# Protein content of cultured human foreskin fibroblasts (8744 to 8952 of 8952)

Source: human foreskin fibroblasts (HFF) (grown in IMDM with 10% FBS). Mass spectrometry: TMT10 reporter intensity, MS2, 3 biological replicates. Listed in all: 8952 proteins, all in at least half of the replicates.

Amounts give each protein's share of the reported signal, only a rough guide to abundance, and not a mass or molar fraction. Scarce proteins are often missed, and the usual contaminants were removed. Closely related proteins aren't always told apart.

• MMP9 – Matrix metalloproteinase-9  1.4 ppm
• MON1A – Vacuolar fusion protein MON1 homolog A  1.4 ppm
• CC2D2A – Coiled-coil and C2 domain-containing protein 2A  1.4 ppm
• LIPT2 – Octanoyl-[acyl-carrier-protein]:protein N-octanoyltransferase LIPT2, mitochondrial  1.4 ppm
• RFFL – E3 ubiquitin-protein ligase rififylin  1.4 ppm
• ZNF407 – Zinc finger protein 407  1.4 ppm
• RTL10 – Protein Bop  1.4 ppm
• FAM20C/FAM20A – Extracellular serine/threonine protein kinase FAM20C  1.4 ppm
• ARHGAP27 – Rho GTPase-activating protein 27  1.4 ppm
• TMEM9B – Transmembrane protein 9B  1.4 ppm
• CPZ – Carboxypeptidase Z  1.4 ppm
• ARHGEF4 – Rho guanine nucleotide exchange factor 4  1.4 ppm
• TP53 – Cellular tumor antigen p53  1.4 ppm
• TSPYL2 – Testis-specific Y-encoded-like protein 2  1.4 ppm
• EEIG1 – Early estrogen-induced gene 1 protein  1.4 ppm
• ZHX1-C8orf76/C8orf76 – Zinc fingers and homeoboxes protein 1, isoform 2  1.4 ppm
• ZNF335 – Zinc finger protein 335  1.4 ppm
• STK36 – Serine/threonine-protein kinase 36  1.4 ppm
• SLC7A6 – Y+L amino acid transporter 2  1.4 ppm
• TBC1D31 – TBC1 domain family member 31  1.4 ppm
• GNB5 – Guanine nucleotide-binding protein subunit beta-5  1.4 ppm
• PHYKPL – 5-phosphohydroxy-L-lysine phospho-lyase  1.4 ppm
• CLN6 – Ceroid-lipofuscinosis neuronal protein 6  1.4 ppm
• AGMAT – Guanidino acid hydrolase, mitochondrial  1.4 ppm
• PIM2 – Serine/threonine-protein kinase pim-2  1.3 ppm
• SRPX – Sushi repeat-containing protein SRPX  1.3 ppm
• CRISPLD2 – Cysteine-rich secretory protein LCCL domain-containing 2  1.3 ppm
• CLEC18C/CLEC18A/CLEC18B – C-type lectin domain family 18 member C  1.3 ppm
• GABRA3 – Gamma-aminobutyric acid receptor subunit alpha-3  1.3 ppm
• CCKBR – Gastrin/cholecystokinin type B receptor  1.3 ppm
• SUSD2 – Sushi domain-containing protein 2  1.3 ppm
• RFWD3 – E3 ubiquitin-protein ligase RFWD3  1.3 ppm
• CENPVL3/CENPVL2/CENPVL1 – Centromere protein V-like protein 3  1.3 ppm
• C1orf226 – Uncharacterized protein C1orf226  1.3 ppm
• ATP7B – Copper-transporting ATPase 2  1.3 ppm
• UBOX5 – RING finger protein 37  1.3 ppm
• SWI5 – DNA repair protein SWI5 homolog  1.3 ppm
• ZSWIM7 – Zinc finger SWIM domain-containing protein 7  1.3 ppm
• FAHD2B – Oxaloacetate tautomerase FAHD2B, mitochondrial  1.3 ppm
• ULBP3 – UL16-binding protein 3  1.3 ppm
• ZNF174 – Zinc finger protein 174  1.3 ppm
• SLC6A8 – Sodium- and chloride-dependent creatine transporter 1  1.3 ppm
• ITPR1 – Inositol 1,4,5-trisphosphate-gated calcium channel ITPR1  1.2 ppm
• SLC23A2 – Solute carrier family 23 member 2  1.2 ppm
• HDDC3 – Guanosine-3',5'-bis(diphosphate) 3'-pyrophosphohydrolase MESH1  1.2 ppm
• DMRTA1 – Doublesex- and mab-3-related transcription factor A1  1.2 ppm
• ETV3 – ETS translocation variant 3  1.2 ppm
• PDE10A – cAMP and cAMP-inhibited cGMP 3',5'-cyclic phosphodiesterase 10A  1.2 ppm
• CADM3 – Cell adhesion molecule 3  1.2 ppm
• CCDC32 – Coiled-coil domain-containing protein 32  1.2 ppm
• ZNF692 – Zinc finger protein 692  1.2 ppm
• PHF13 – PHD finger protein 13  1.2 ppm
• FEM1A – Protein fem-1 homolog A  1.2 ppm
• SLC39A11 – Zinc transporter ZIP11  1.2 ppm
• AP1AR – AP-1 complex-associated regulatory protein  1.2 ppm
• ZMAT4 – Zinc finger matrin-type protein 4  1.1 ppm
• WNK4 – Serine/threonine-protein kinase WNK4  1.1 ppm
• SCNN1A – Epithelial sodium channel subunit alpha  1.1 ppm
• KLHDC3 – Kelch domain-containing protein 3  1.1 ppm
• RNFT2 – E3 ubiquitin-protein ligase RNFT2  1.1 ppm
• CDKN1C – Cyclin-dependent kinase inhibitor 1C  1.1 ppm
• NKAPD1 – Uncharacterized protein NKAPD1  1.1 ppm
• NAT9 – Alpha/beta-tubulin-N-acetyltransferase 9  1.1 ppm
• FAM110A – Protein FAM110A  1.1 ppm
• TUB – Tubby protein homolog  1.1 ppm
• ARHGAP4 – Rho GTPase-activating protein 4  1.1 ppm
• DEPDC1 – DEP domain-containing protein 1A  1.1 ppm
• NANOG/NANOGP1/NANOGP8 – Homeobox protein NANOG  1.1 ppm
• SKIL – Ski-like protein  1.1 ppm
• AR – Androgen receptor  1.1 ppm
• ITPRIPL2 – Inositol 1,4,5-trisphosphate receptor-interacting protein-like 2  1.1 ppm
• GNG3 – Guanine nucleotide-binding protein G(I)/G(S)/G(O) subunit gamma-3  1.1 ppm
• SPHK2 – sphingosine kinase  1.1 ppm
• CTC1 – CST complex subunit CTC1  1.1 ppm
• NCAM2 – Neural cell adhesion molecule 2  1.1 ppm
• NGEF – Ephexin-1  1 ppm
• NRG1 – Pro-neuregulin-1, membrane-bound isoform  1 ppm
• ABTB2 – Ankyrin repeat and BTB/POZ domain-containing protein 2  1 ppm
• PAAT – ATPase PAAT  1 ppm
• PKNOX1 – Homeobox protein PKNOX1  1 ppm
• EP400P1 – Putative EP400-like protein  1 ppm
• BTBD8 – BTB/POZ domain-containing protein 8  1 ppm
• RUNX1 – Runt-related transcription factor 1  1 ppm
• PNPLA2 – Patatin-like phospholipase domain-containing protein 2  1 ppm
• TOB2 – Protein Tob2  1 ppm
• USP43 – Ubiquitin carboxyl-terminal hydrolase 43  1 ppm
• ERN1 – Serine/threonine-protein kinase/endoribonuclease IRE1  1 ppm
• CSF1 – Macrophage colony-stimulating factor 1  1 ppm
• ZNF286B  0.99 ppm
• KLHL26 – Kelch-like protein 26  0.99 ppm
• TMEM132B – Transmembrane protein 132B  0.98 ppm
• ARHGEF28 – Rho guanine nucleotide exchange factor 28  0.98 ppm
• CDKN1B – Cyclin-dependent kinase inhibitor 1B  0.97 ppm
• BTBD9 – BTB/POZ domain-containing protein 9  0.97 ppm
• ABHD17C – Alpha/beta hydrolase domain-containing protein 17C  0.96 ppm
• PHLDB3 – Pleckstrin homology-like domain family B member 3  0.96 ppm
• AKR1C3/AKR1C4 – Aldo-keto reductase family 1 member C3  0.96 ppm
• GFRA2 – GDNF family receptor alpha-2  0.94 ppm
• SAMD9L – Sterile alpha motif domain-containing protein 9-like  0.93 ppm
• KIF26B – Kinesin-like protein KIF26B  0.93 ppm
• SAYSD1 – SAYSvFN domain-containing protein 1  0.92 ppm
• MYBL2 – Myb-related protein B  0.91 ppm
• FAM98C – Protein FAM98C  0.91 ppm
• TEDC2 – Tubulin epsilon and delta complex protein 2  0.89 ppm
• FAM221A – Protein FAM221A  0.89 ppm
• ADCK1 – AarF domain-containing protein kinase 1  0.88 ppm
• FBXO21 – F-box only protein 21  0.88 ppm
• ABCB8 – Mitochondrial potassium channel ATP-binding subunit  0.88 ppm
• LTBP4 – Latent-transforming growth factor beta-binding protein 4  0.88 ppm
• GALNT14 – Polypeptide N-acetylgalactosaminyltransferase 14  0.87 ppm
• PABPC4L – Polyadenylate-binding protein 4-like  0.87 ppm
• PPP1R15B – Protein phosphatase 1 regulatory subunit 15B  0.86 ppm
• FGFR4 – Fibroblast growth factor receptor 4  0.85 ppm
• C2CD2L – Phospholipid transfer protein C2CD2L  0.84 ppm
• SLC45A4 – Solute carrier family 45 member 4  0.83 ppm
• ZBTB7B – Zinc finger and BTB domain-containing protein 7B  0.83 ppm
• INAVA – Innate immunity activator protein  0.83 ppm
• EDARADD – Ectodysplasin-A receptor-associated adapter protein  0.83 ppm
• RANBP17 – Ran-binding protein 17  0.83 ppm
• MAP3K1 – Mitogen-activated protein kinase kinase kinase 1  0.82 ppm
• ZFHX2 – Zinc finger homeobox protein 2  0.82 ppm
• SH2B2 – SH2B adapter protein 2  0.81 ppm
• TRPM7 – Transient receptor potential cation channel subfamily M member 7  0.8 ppm
• ZBTB48 – Zinc finger and BTB domain-containing protein 48  0.8 ppm
• ARHGAP8 – Rho GTPase-activating protein 8  0.79 ppm
• LRP5 – Low-density lipoprotein receptor-related protein 5  0.79 ppm
• BOC – Brother of CDO  0.77 ppm
• GDF3 – Growth/differentiation factor 3  0.76 ppm
• TNFRSF10A – Tumor necrosis factor receptor superfamily member 10A  0.76 ppm
• ZNF837 – Zinc finger protein 837  0.75 ppm
• ELOVL6 – Very long chain fatty acid elongase 6  0.75 ppm
• FURIN – Furin  0.75 ppm
• UBE2E2 – Ubiquitin-conjugating enzyme E2 E2  0.74 ppm
• PELI1 – E3 ubiquitin-protein ligase pellino homolog 1  0.73 ppm
• ZNF737 – Zinc finger protein 737  0.72 ppm
• ZNF324 – Zinc finger protein 324A  0.72 ppm
• RNASEH1 – Ribonuclease H1  0.71 ppm
• FGD5 – FYVE, RhoGEF and PH domain-containing protein 5  0.7 ppm
• ZNF496 – Zinc finger protein 496  0.7 ppm
• PPP1R13B – Apoptosis-stimulating of p53 protein 1  0.7 ppm
• DUSP14 – Dual specificity protein phosphatase 14  0.69 ppm
• MAP7D2 – MAP7 domain-containing protein 2  0.69 ppm
• ATP6V1G2 – V-type proton ATPase subunit G 2  0.69 ppm
• CCDC125 – Coiled-coil domain-containing protein 125  0.68 ppm
• JMJD7 – Bifunctional peptidase and (3S)-lysyl hydroxylase JMJD7  0.68 ppm
• DGCR6/DGCR6L – Protein DGCR6  0.68 ppm
• PDSS1 – All trans-polyprenyl-diphosphate synthase PDSS1  0.67 ppm
• PARPBP – PCNA-interacting partner  0.66 ppm
• PHLPP2 – PH domain leucine-rich repeat-containing protein phosphatase 2  0.63 ppm
• TRIM14 – Tripartite motif-containing protein 14  0.63 ppm
• BBC3 – Bcl-2-binding component 3, isoforms 1/2  0.62 ppm
• P2RX4 – P2X purinoceptor 4  0.62 ppm
• ICAM3 – Intercellular adhesion molecule 3  0.61 ppm
• ZER1 – Protein zer-1 homolog  0.6 ppm
• OTUB2 – Ubiquitin thioesterase OTUB2  0.59 ppm
• UQCC4 – Ubiquinol-cytochrome c reductase complex assembly factor 4  0.59 ppm
• CHST4 – Carbohydrate sulfotransferase 4  0.58 ppm
• GRK3 – G protein-coupled receptor kinase 3  0.58 ppm
• PCSK9 – Proprotein convertase subtilisin/kexin type 9  0.58 ppm
• PTPN18 – Tyrosine-protein phosphatase non-receptor type 18  0.57 ppm
• AGPAT2 – 1-acyl-sn-glycerol-3-phosphate acyltransferase beta  0.57 ppm
• STRADB – STE20-related kinase adapter protein beta  0.57 ppm
• SYN2 – Synapsin-2  0.56 ppm
• SLC19A2 – Thiamine transporter 1  0.55 ppm
• SEZ6L2 – Seizure 6-like protein 2  0.54 ppm
• TINAGL1 – Tubulointerstitial nephritis antigen-like  0.53 ppm
• CNKSR1 – Connector enhancer of kinase suppressor of ras 1  0.52 ppm
• TET3 – Methylcytosine dioxygenase TET3  0.52 ppm
• PMAIP1 – Phorbol-12-myristate-13-acetate-induced protein 1  0.52 ppm
• MED9 – Mediator of RNA polymerase II transcription subunit 9  0.52 ppm
• PARP9 – Protein mono-ADP-ribosyltransferase PARP9  0.52 ppm
• BCL11A – BCL11 transcription factor A  0.51 ppm
• OXSM – 3-oxoacyl-[acyl-carrier-protein] synthase, mitochondrial  0.5 ppm
• GPANK1 – G patch domain and ankyrin repeat-containing protein 1  0.5 ppm
• REPS2 – RalBP1-associated Eps domain-containing protein 2  0.49 ppm
• TESC – Calcineurin B homologous protein 3  0.49 ppm
• CACNB1 – Voltage-dependent L-type calcium channel subunit beta-1  0.49 ppm
• DEF8 – Differentially expressed in FDCP 8 homolog  0.47 ppm
• LIN52 – Protein lin-52 homolog  0.47 ppm
• IGDCC3 – Immunoglobulin superfamily DCC subclass member 3  0.47 ppm
• FZD8 – Frizzled-8  0.46 ppm
• WIPF3 – WAS/WASL-interacting protein family member 3  0.46 ppm
• NUAK2 – NUAK family SNF1-like kinase 2  0.45 ppm
• SOX15 – Transcription factor SOX-15  0.45 ppm
• BEX4 – Protein BEX4  0.45 ppm
• MAFF – Transcription factor MafF  0.44 ppm
• PSEN2 – Presenilin-2  0.43 ppm
• ZNF302 – Zinc finger protein 302  0.41 ppm
• ENTPD7 – Ectonucleoside triphosphate diphosphohydrolase 7  0.4 ppm
• PDE3B – cGMP-inhibited 3',5'-cyclic phosphodiesterase 3B  0.38 ppm
• KDM7A – Lysine-specific demethylase 7A  0.37 ppm
• ATP13A2 – Polyamine-transporting ATPase 13A2  0.37 ppm
• RIMS2 – Regulating synaptic membrane exocytosis 2  0.36 ppm
• ALDH8A1 – 2-aminomuconic semialdehyde dehydrogenase  0.36 ppm
• CRISPLD1 – Cysteine-rich secretory protein LCCL domain-containing 1  0.36 ppm
• TIMM17A – Mitochondrial import inner membrane translocase subunit Tim17-A  0.34 ppm
• MBLAC1 – Metallo-beta-lactamase domain-containing protein 1  0.34 ppm
• PACC1 – Proton-activated chloride channel  0.33 ppm
• TAF13 – Transcription initiation factor TFIID subunit 13  0.32 ppm
• TMEM164 – Transmembrane protein 164  0.28 ppm
• FSD1L – FSD1-like protein  0.27 ppm
• ZNRF2 – E3 ubiquitin-protein ligase ZNRF2  0.26 ppm
• SOD3 – Extracellular superoxide dismutase [Cu-Zn]  0.25 ppm
• ANXA9 – Annexin A9  0.23 ppm
• DENND2C – DENN domain-containing protein 2C  0.23 ppm
• TOP1MT – DNA topoisomerase I, mitochondrial  0.22 ppm
• GTF2A2 – Transcription initiation factor IIA subunit 2  0.2 ppm
• MTBP – Mdm2-binding protein  0.13 ppm, found in 2 of 3
• KRBA1 – Protein KRBA1  0.11 ppm, found in 2 of 3